## XRN1 (5'-3' exoribonuclease 1) in Homo sapiens [Q8IZH2] (entries 1 to 269 of 539)

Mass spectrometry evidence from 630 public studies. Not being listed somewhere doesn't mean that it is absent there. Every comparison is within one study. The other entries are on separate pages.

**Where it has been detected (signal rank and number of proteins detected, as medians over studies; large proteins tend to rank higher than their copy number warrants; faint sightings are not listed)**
• NCI-H929 cells | #300 of 8500 (1 study)
• OCI-Ly1 cells | #460 of 7900 (1 study)
• JJN-3 cells | #580 of 8400 (1 study)
• RC-K8 cells | #580 of 7800 (1 study)
• soleus muscle | #530 of 5800 (1 study)
• fibroblasts (Homo sapiens with Murine respirovirus) | #690 of 7300 (1 study)
• foreskin fibroblasts | #870 of 7200 (1 study)
• THP-1 macrophages (Homo sapiens with Vaccinia virus) | #870 of 7200 (1 study)
• HFFF-TERT fibroblasts (Homo sapiens with human cytomegalovirus) | #800 of 5800 (1 study)
• LP-1 cells | #1100 of 8100 (1 study)
• OPM-2 cells | #1100 of 8100 (1 study)
• urothelial cells (Homo sapiens with BK polyomavirus) | #1100 of 7500 (1 study)
• TIG-3 cells | #1000 of 6700 (1 study)
• urothelial cells | #1100 of 7500 (1 study)
• D283 Med cells | #1300 of 9600 (1 study)
• NALM-6 cells | #1200 of 8100 (1 study)
• liver endothelial cells | #1200 of 8400 (1 study)
• lung endothelial cells | #1200 of 8500 (1 study)
• brain endothelial cells | #1200 of 8500 (1 study)
• KBM-7 cells | #1200 of 7500 (1 study)
• CHP-212 cells | #620 of 1900 (1 study)
• fibroblasts (Homo sapiens with human cytomegalovirus) | #1200 of 6600 (1 study)
• kidney endothelial cells | #1300 of 8500 (1 study)
• cardiac endothelial cells | #1300 of 8400 (1 study)
• 1BR3-hTERT cells | #1300 of 7400 (1 study)
• blood outgrowth endothelial cells | #1400 of 8300 (1 study)
• cervical squamous cell carcinoma cells | #1200 of 6300 (1 study)
• HFFF-TERT fibroblasts (Homo sapiens with Human betaherpesvirus 5) | #1300 of 7000 (2 studies, 1100 to 1600)
• MCF7 and T47D cells | #1400 of 7400 (1 study)
• mesangial cells | #1300 of 6800 (1 study)
• MRC-5 cells (Homo sapiens with Simian adenovirus Y25 with Severe acute respiratory syndrome coronavirus 2) | #1200 of 5900 (1 study)
• SK-MEL-28 cells | #1700 of 11000 (1 study)
• placenta barrier model | #1400 of 7000 (1 study)
• HFFF2 cells (Homo sapiens with Human betaherpesvirus 5) | #1400 of 6800 (1 study)
• iPSC-derived dopaminergic neurons | #1600 of 8800 (1 study)
• Hs 578T cells | #1300 of 5600 (2 studies, 1000 to 1600)
• NCI-H1568 cells | #1500 of 7200 (1 study)
• osteoblasts | #1500 of 7100 (1 study)
• HaCaT cells (Homo sapiens with Human alphaherpesvirus 1) | #1300 of 5800 (1 study)
• kidney tubular epithelial cells | #1700 of 9200 (1 study)
• low-grade serous ovarian cancer cells | #1100 of 3400 (1 study)
• SKOV3-IP1 cells | #1500 of 6300 (1 study)
• HFFF2 cells | #1500 of 6700 (1 study)
• giant cell tumor of bone cells | #1600 of 7000 (1 study)
• K029A cells | #1600 of 6600 (1 study)
• monocyte-derived mature dendritic cells | #1200 of 3900 (1 study)
• A-498 cells | #1600 of 7400 (1 study)
• osteosarcoma cells | #1600 of 7100 (1 study)
• SNU-C5 cells (Homo sapiens with Escherichia coli) | #1800 of 9100 (1 study)
• renal proximal tubular epithelial cells | #1700 of 7500 (1 study)
• peripheral blood mononuclear cells | #1500 of 5900 (3 studies, 1400 to 1900)
• brain organoids (Homo sapiens with Oropouche virus) | #1400 of 5200 (1 study)
• renal proximal tubular epithelial cells (Homo sapiens with BK polyomavirus) | #1700 of 7500 (1 study)
• coronary artery smooth muscle cells | #1300 of 4000 (1 study)
• Merkel cell carcinoma xenograft tumor (Homo sapiens with Mus musculus) | #2100 of 11000 (1 study)
• thymus | #1100 of 3100 (1 study)
• SNU-C5 cells | #1800 of 8000 (1 study)
• H9 embryonic stem cells | #1400 of 4600 (1 study)
• BT-20 cells | #1900 of 8100 (1 study)
• skeletal muscle fibers | #1100 of 2800 (2 studies, 310 to 1900)
• SaOS-2 cells | #1800 of 7000 (1 study)
• aortic endothelial cells | #1700 of 6100 (2 studies, 1100 to 2300)
• fibroblasts (Homo sapiens with Human betaherpesvirus 5) | #1800 of 6900 (1 study)
• embryoid bodies | #1800 of 7200 (1 study)
• hTERT RPE-1 cells | #1900 of 7800 (2 studies, 1000 to 2800)
• BJ-5ta cells | #1700 of 6400 (1 study)
• cancer-associated fibroblasts | #1800 of 6700 (2 studies, 1700 to 1900)
• Flp-In 293 cells | #1900 of 7700 (1 study)
• KMS-34 cells | #1500 of 4700 (1 study)
• A549-ACE2 cells (Homo sapiens with Severe acute respiratory syndrome coronavirus 2) | #1800 of 6300 (1 study)
• glioma stem cells | #2100 of 8500 (2 studies, 1800 to 2400)
• nasal mucosa | #1500 of 4000 (1 study)
• HFFF-TERT fibroblasts (Homo sapiens with Vaccinia virus) | #1900 of 6900 (2 studies, 1100 to 2800)
• A549-ACE2 cells | #1800 of 6300 (1 study)
• A673 cells | #1800 of 5900 (2 studies, 950 to 2600)
• MEL202 R625G-DEG cells | #2100 of 7900 (1 study)
• T-ALL cells | #2000 of 7500 (1 study)
• HFFF-TERT fibroblasts | #1900 of 6900 (2 studies, 1100 to 2800)
• TEX cells | #1900 of 6800 (1 study)
• GAMG cells | #2000 of 7000 (2 studies, 1800 to 2200)
• SNU-423 cells | #1900 of 6600 (1 study)
• iPSC-derived neuronal cells | #2100 of 7600 (1 study)
• SEM cells | #2200 of 8100 (1 study)
• pleura | #1800 of 5500 (1 study)
• NCI-H660 cells | #2400 of 9500 (1 study)
• naive T cells | #1800 of 5400 (1 study)
• HT-1080 cells | #2200 of 8200 (3 studies, 1500 to 2900)
• mesenchymal stem cells | #2100 of 6900 (2 studies, 1900 to 2200)
• MDA-MB-231-LM2 cells | #1900 of 5600 (1 study)
• BT-474 cells | #1900 of 5800 (4 studies, 1400 to 3000)
• Panc 10.05 cells | #1900 of 5500 (1 study)
• MRC-5 cells | #1800 of 4700 (2 studies, 1200 to 2300)
• bone marrow mesenchymal stem cells | #1900 of 5500 (2 studies, 1400 to 2500)
• BT-549 cells | #2200 of 7000 (3 studies, 2000 to 3000)
• COR-L24 cells | #2400 of 8500 (1 study)
• SK-BR-3 cells | #2000 of 5700 (2 studies, 1500 to 2400)
• 1321N1 cells | #2700 of 11000 (1 study)
• LNCaP AI cells | #2200 of 6700 (1 study)
• GSC456 glioblastoma stem cells | #2200 of 7000 (1 study)
• memory T cells | #2000 of 5500 (1 study)
• myoblasts | #1500 of 3400 (1 study)
• cancer cell lines | #2200 of 6900 (2 studies, 2200 to 2300)
• CD4+CCR6+ T cells | #1900 of 5000 (1 study)
• OV81.2 cells | #2300 of 7200 (1 study)
• lymphoma cell lines | #2600 of 9100 (1 study)
• myoblasts (Homo sapiens with Zika virus) | #1600 of 3300 (1 study)
• HLE-B3 cells | #1900 of 4600 (1 study)
• organotypic epidermis | #2300 of 6700 (1 study)
• T24 cells | #2400 of 7700 (2 studies, 1600 to 3300)
• CHME3 cells | #1700 of 3800 (1 study)
• DKFZ-BT40 cells | #2100 of 5600 (1 study)
• SCC13 cells | #1800 of 4400 (1 study)
• iPSC-derived neural cells | #2600 of 8300 (1 study)
• fibroblasts | #2400 of 7000 (4 studies, 700 to 3400)
• HMy2.C1R cells | #2500 of 7700 (1 study)
• SNU-387 cells | #2300 of 6300 (2 studies, 640 to 3900)
• THP-1 macrophages | #2300 of 6300 (2 studies, 810 to 3800)
• liver sinusoidal endothelial cells | #2400 of 6800 (1 study)
• CD8+ CAR-T cells | #2300 of 6400 (1 study)
• Ishikawa cells | #2400 of 6800 (1 study)
• NB1 cells | #2700 of 8300 (2 studies, 1500 to 3800)
• SW1990 cells | #2500 of 7000 (1 study)
• esophagus | #2300 of 5900 (2 studies, 2000 to 2600)
• RCC4 cells | #2400 of 6300 (1 study)
• pericytes | #2400 of 6500 (1 study)
• HPAC cells | #2400 of 6100 (1 study)
• HL-60 cells | #2300 of 5600 (2 studies, 2000 to 2500)
• synovial membrane | #2500 of 7000 (1 study)
• KYSE-270 cells | #2800 of 8300 (1 study)
• CD34+ hematopoietic stem/progenitor cells | #2500 of 7000 (1 study)
• GP2d cells | #2400 of 6200 (1 study)
• tumor pericytes | #2300 of 5600 (1 study)
• ARPE-19 cells | #2500 of 6600 (2 studies, 1800 to 3100)
• MDA-MB-468 cells | #2500 of 6700 (3 studies, 1800 to 3300)
• pancreatic islets | #2400 of 5800 (2 studies, 1900 to 2800)
• HUVEC | #2500 of 6500 (5 studies, 1200 to 3100)
• neuroblastoma cells | #1900 of 3800 (1 study)
• A549-hACE2 cells (Homo sapiens with Severe acute respiratory syndrome coronavirus 2) | #2500 of 6700 (1 study)
• TT cells | #2800 of 8100 (1 study)
• MD55A3 cells | #2700 of 7700 (1 study)
• A549-hACE2 cells | #2600 of 6700 (1 study)
• LS180 cells | #3300 of 11000 (1 study)
• bone marrow plasma cells | #2200 of 4900 (2 studies, 1800 to 2600)
• OCI-AML2 cells | #2300 of 5200 (2 studies, 2100 to 2500)
• A549 cells (Homo sapiens with Influenza A virus) | #2700 of 7100 (4 studies, 830 to 3800)
• macrophages | #1900 of 3600 (2 studies, 1600 to 2200)
• T47D cells | #2400 of 5700 (4 studies, 1500 to 3400)
• LS1034 cells | #2900 of 7900 (1 study)
• melanoma | #2800 of 7400 (2 studies, 2300 to 3300)
• THP-1 cells (Homo sapiens with Mycobacterium marinum) | #1800 of 3100 (1 study)
• DKFZ-BT66 cells | #2400 of 5700 (1 study)
• RPMI-8226 cells | #2500 of 6200 (2 studies, 1400 to 3700)
• CD4+ T cells | #2800 of 7700 (2 studies, 2000 to 3700)
• RKO cells | #2700 of 7000 (5 studies, 1000 to 2900)
• Hep3B2.1-7 cells | #2600 of 6600 (1 study)
• OVCAR-8 cells | #2600 of 6300 (2 studies, 2000 to 3100)
• OVCAR-3 cells | #3000 of 8700 (2 studies, 2900 to 3200)
• VCaP cells | #2600 of 6300 (2 studies, 1700 to 3500)
• RPE1 cells | #2300 of 5100 (2 studies, 2100 to 2600)
• SCaBER cells | #2400 of 5400 (1 study)
• astrocytes | #2400 of 5600 (1 study)
• LNCaP cells | #2600 of 6300 (5 studies, 1400 to 4000)
• pancreatic neuroendocrine neoplasm | #2800 of 7000 (1 study)
• medulloblastoma tumor | #3000 of 8300 (1 study)
• HAP1 cells | #2800 of 7100 (10 studies, middle half 2000 to 3900)
• blood platelets | #2000 of 3700 (2 studies, 1700 to 2300)
• aortic smooth muscle cells | #2400 of 5300 (1 study)
• RS4;11 cells | #2500 of 5800 (1 study)
• liver spheroids | #2600 of 5900 (1 study)
• cholangiocytes | #2900 of 7500 (1 study)
• keratinocytes | #2300 of 4600 (2 studies, 1500 to 3000)
• tumor | #2600 of 6200 (1 study)
• N/TERT keratinocytes | #2300 of 4700 (1 study)
• WM239A cells | #2900 of 7200 (1 study)
• cultured cancer cells | #3100 of 8300 (1 study)
• astrocytes (Homo sapiens with Severe acute respiratory syndrome coronavirus 2) | #2500 of 5600 (1 study)
• HEK293 cells | #2800 of 7000 (34 studies, middle half 2100 to 3400)
• intermediate monocytes | #2200 of 4100 (1 study)
• LM2 cells | #2900 of 7400 (1 study)
• dermal fibroblasts | #2600 of 5900 (5 studies, 1800 to 3500)
• MM.1S cells | #2600 of 5600 (8 studies, middle half 1800 to 3100)
• platelets | #2100 of 3800 (2 studies, 1600 to 2600)
• OCI-AML3 cells | #2500 of 5200 (2 studies, 1900 to 3100)
• SUM159PT cells | #2700 of 6000 (4 studies, 1400 to 2800)
• HFF-1 cells | #2900 of 7200 (2 studies, 2700 to 3200)
• U-937 cells | #2700 of 6100 (4 studies, 1100 to 4000)
• pericytes (Homo sapiens with Severe acute respiratory syndrome coronavirus 2) | #2800 of 6500 (1 study)
• cultured breast cell line | #2900 of 6900 (1 study)
• HEK293 Flp-In cells | #3200 of 8400 (1 study)
• skin fibroblasts | #2400 of 4500 (5 studies, 1500 to 3000)
• pancreatic tumor | #3200 of 8200 (2 studies, 2900 to 3400)
• colorectal cancer organoids | #2800 of 6300 (2 studies, 2300 to 3200)
• LX-2 cells | #3000 of 7300 (2 studies, 2400 to 3600)
• U251 cells | #2900 of 6600 (2 studies, 2600 to 3100)
• UM-UC-3 cells | #2500 of 5200 (1 study)
• 22Rv1 cells | #2600 of 5600 (6 studies, 1200 to 3400)
• Kasumi-1 cells | #2400 of 4500 (3 studies, 2000 to 3500)
• H1299 cells | #3100 of 7500 (2 studies, 2900 to 3200)
• PEO1 cells | #2800 of 6300 (1 study)
• pericytes (Homo sapiens with Human immunodeficiency virus 1 with Severe acute respiratory syndrome coronavirus 2) | #2800 of 6500 (1 study)
• embryonic stem cells | #3300 of 9000 (3 studies, 2800 to 4300)
• bronchial epithelial cells (Homo sapiens with Severe acute respiratory syndrome coronavirus 2) | #2600 of 5400 (1 study)
• brain microvascular endothelial cells | #2500 of 5100 (4 studies, 1900 to 4100)
• Ramos cells | #2600 of 5500 (4 studies, 2600 to 3600)
• CD4+ CAR-T cells | #2500 of 5100 (1 study)
• HaCaT cells | #3300 of 8400 (3 studies, 1100 to 3400)
• PNT1A cells | #2600 of 5300 (1 study)
• U1 cells (Homo sapiens with Human immunodeficiency virus 1) | #2900 of 6400 (1 study)
• hepatic stellate cells | #2900 of 6400 (1 study)
• MEG-01 cells | #3100 of 7300 (2 studies, 3000 to 3200)
• BxPC-3 cells | #2100 of 3400 (2 studies)
• dental pulp stem cells | #2400 of 4400 (1 study)
• astrocytes (Homo sapiens with Human immunodeficiency virus 1 with Severe acute respiratory syndrome coronavirus 2) | #2700 of 5600 (1 study)
• activated CD4+ T cells | #2100 of 3400 (1 study)
• MOLT-4 cells | #2700 of 5600 (2 studies, 2400 to 3000)
• SIG-M5 cells | #2800 of 5800 (1 study)
• blastocyst | #2700 of 5800 (1 study)
• MCF-7 cells | #3100 of 7400 (13 studies, middle half 2300 to 4000)
• THP-1 cells | #2800 of 6000 (10 studies, middle half 2400 to 3000)
• HEK293A cells | #2400 of 4400 (1 study)
• prostate cancer cells | #3600 of 9600 (1 study)
• blood neutrophils | #2500 of 4800 (2 studies, 2400 to 2600)
• A2780 cells | #3100 of 7300 (3 studies, 1000 to 4000)
• 293T cells (Homo sapiens with Severe acute respiratory syndrome coronavirus 2) | #3200 of 7600 (1 study)
• lung | #3600 of 9800 (2 studies, 3300 to 3900)
• K562 cells | #3100 of 6900 (16 studies, middle half 2300 to 3800)
• PSN1 cells | #3500 of 8900 (1 study)
• luminal progenitor cells | #2800 of 5800 (1 study)
• gingival fibroblasts (Homo sapiens with Human alphaherpesvirus 1) | #2700 of 5200 (1 study)
• SK-N-BE(2) cells | #3000 of 6600 (2 studies)
• 293T cells | #3200 of 7600 (1 study)
• HFF-1 cells (Homo sapiens with Human betaherpesvirus 5) | #2600 of 5100 (1 study)
• lentoid bodies | #3500 of 8700 (1 study)
• T cells | #2500 of 4400 (5 studies, 1500 to 2600)
• A549 cells (Homo sapiens with Simian adenovirus Y25 with Severe acute respiratory syndrome coronavirus 2) | #3000 of 6400 (1 study)
• HEK293T cells (Homo sapiens with Severe acute respiratory syndrome coronavirus 2) | #2700 of 5200 (1 study)
• KGN cells | #2400 of 4100 (1 study)
• ovarian tumor | #3400 of 8100 (2 studies, 2500 to 4200)
• MDA-MB-231 cells | #3000 of 6400 (13 studies, middle half 2100 to 3200)
• SET-2 cells | #2900 of 5900 (1 study)
• bronchial epithelial cells (Homo sapiens with Severe acute respiratory syndrome-related coronavirus) | #2800 of 5400 (1 study)
• low-grade serous ovarian carcinoma cell lines | #2800 of 5500 (1 study)
• SU.86.86 cells | #3300 of 7900 (1 study)
• bone marrow stromal stem cells | #2300 of 3700 (1 study)
• MOLM-13 cells | #3300 of 7600 (2 studies, 3100 to 3500)
• U2OS cells | #3100 of 6700 (11 studies, middle half 2500 to 3500)
• Jurkat cells | #3200 of 7100 (10 studies, middle half 2200 to 3600)
• Calu-3 cells (Homo sapiens with Severe acute respiratory syndrome coronavirus 2) | #3300 of 7400 (3 studies, 1500 to 3600)
• HCCLM3 cells | #2900 of 5800 (1 study)
• DU145 cells | #3000 of 6200 (2 studies, 2800 to 3200)
• WaGa cells (Homo sapiens with Merkel cell polyomavirus) | #2500 of 4200 (1 study)
• Ewing sarcoma xenograft tumors (Homo sapiens with Mus musculus) | #2900 of 5600 (1 study)
• U-87 MG cells | #3300 of 7400 (3 studies, 1400 to 3900)
• BLM cells | #3400 of 7700 (1 study)
• Ewing sarcoma cells | #3300 of 7300 (1 study)
• HEK293T cells | #3000 of 6300 (32 studies, middle half 2300 to 3500)
• SW1463 cells | #3600 of 8600 (1 study)
• QBI-293 cells | #3200 of 7000 (1 study)
• A549 cells (Homo sapiens with Influenza B virus) | #2800 of 5300 (1 study)
• ovarian clear cell carcinoma cells | #3000 of 6100 (1 study)
• EA.hy926 cells | #3400 of 7900 (2 studies, 3300 to 3600)
• HBEC3-KT cells | #2600 of 4600 (1 study)
• PC-3 cells | #3200 of 6900 (7 studies, 1400 to 4200)
• A549 cells | #3300 of 7100 (20 studies, middle half 2600 to 4000)
• induced regulatory T cells | #2300 of 3500 (1 study)
• kidney tubulointerstitium | #3200 of 6800 (1 study)
• SK-MEL-147 cells | #3500 of 8000 (1 study)
• PANC-1 cells | #3300 of 7200 (4 studies, 2600 to 4400)
• MKL-1 cells (Homo sapiens with Merkel cell polyomavirus) | #2400 of 3900 (1 study)